Title: Rps29 Small ribosomal subunit protein uS14 in Rattus norvegicus

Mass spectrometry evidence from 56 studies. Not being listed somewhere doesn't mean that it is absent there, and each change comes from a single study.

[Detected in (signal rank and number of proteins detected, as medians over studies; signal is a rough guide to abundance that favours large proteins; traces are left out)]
• INS-1E cells  rank 240 of 10000 (1 study)
• submandibular gland  rank 590 of 4700 (1 study)
• RCS cells  rank 510 of 3400 (1 study)
• thymus  rank 680 of 3800 (1 study)
• spleen  rank 570 of 2600 (1 study)
• bone marrow mesenchymal stromal cells  rank 950 of 7300 (1 study)
• cultured neuronal cells  rank 990 of 6300 (1 study)
• liver  rank 750 of 3400 (11 studies, middle half 650 to 1500)
• primary hepatocytes  rank 620 of 2200 (1 study)
• oligodendrocyte precursor cells  rank 890 of 3400 (1 study)
• cardiomyocytes  rank 970 of 4000 (3 studies, 330 to 1100)
• periodontal ligament  rank 410 of 600 (1 study)
• lung  rank 1200 of 5100 (3 studies, 1100 to 7000)
• skeletal muscle  rank 850 of 2600 (2 studies, 770 to 930)
• kidney  rank 1100 of 4000 (6 studies, 920 to 5100)
• INS-1 cells  rank 1200 of 5000 (1 study)
• heart ventricle  rank 850 of 2100 (1 study)
• testis  rank 1000 of 3000 (4 studies, 820 to 1300)
• cardiac fibroblasts  rank 1100 of 2800 (1 study)
• frontal cortex  rank 1500 of 4800 (1 study)
• hippocampus  rank 1700 of 6400 (4 studies, 420 to 2300)
• PC12 cells  rank 1500 of 3700 (2 studies, 1100 to 1900)
• muscle  rank 920 of 1400 (1 study)
• heart  rank 1700 of 4400 (7 studies, 930 to 3500)
• cerebral cortex  rank 1600 of 3900 (1 study)
• cortical neurons  rank 1800 of 4700 (1 study)
• atrial cardiomyocytes  rank 1800 of 4400 (1 study)
• brain  rank 1500 of 2800 (5 studies, 1300 to 5200)
• spinal cord  rank 2100 of 4900 (3 studies, 1300 to 2500)
• heart left ventricle  rank 1900 of 3900 (1 study)
• astrocytes  rank 2000 of 3700 (1 study)
• neocortex  rank 1900 of 3300 (1 study)
• nucleus accumbens  rank 2900 of 5900 (2 studies, 2000 to 3700)
• medial amygdala  rank 2500 of 4500 (1 study)

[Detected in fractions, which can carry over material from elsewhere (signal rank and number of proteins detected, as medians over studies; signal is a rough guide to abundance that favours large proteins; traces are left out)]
• INS-1E cells, membranes  rank 340 of 9300 (1 study)
• INS-1E cells, nucleus  rank 380 of 9300 (1 study)
• liver, microsomes  rank 600 of 5400 (1 study)
• INS-1E cells, cytoplasm  rank 1200 of 6800 (1 study)

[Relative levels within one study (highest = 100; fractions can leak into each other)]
• liver 100, spleen 71, skeletal muscle 44, heart 37, down to brain 21
• fractions of INS-1E cells: nucleus 100, whole 90, membranes 61, cytoplasm 19

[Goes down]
• morphine (10 mg/kg daily, 10 days) vs saline control, in liver microsomal fraction of adult male Wistar rats: 2.4x (n=3)

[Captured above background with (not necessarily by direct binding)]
• Lys63-ubiquitin pull-down vs control pull-down, in pull-downs from primary rat cortical neuron cultures: 39x (n=3)

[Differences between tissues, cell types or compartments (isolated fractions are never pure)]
• brain vs liver, in Rattus norvegicus: 2.3x lower (n=3)
• defect callus with scaffold vs contralateral bone, diabetic rats, 21 days, in femoral bone tissue of rats: 1.8x higher (n=4)
• cytoplasm vs total lysate, in Rattus norvegicus INS-1E cells: 6x lower (n=3)
• membrane fraction vs total lysate, in Rattus norvegicus INS-1E cells: 1.6x lower (n=3)
• kidney vs liver, in Rattus norvegicus: 1.8x lower (n=3)
• liver vs brain, in Rattus norvegicus: 4.4x higher (n=8, technical repeats)
• skeletal muscle vs liver, both fresh frozen, in Rattus norvegicus: 3x lower (n=4)
• testis vs liver, both fresh frozen, in Rattus norvegicus: 1.9x lower (n=4)

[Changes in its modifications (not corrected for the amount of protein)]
• S9 phosphorylation (P62275): myocardial hypertrophy and fibrosis model vs control, in rat cardiac cells in an in vitro model of myocardial hypertrophy and fibrosis: 2x higher (n=3)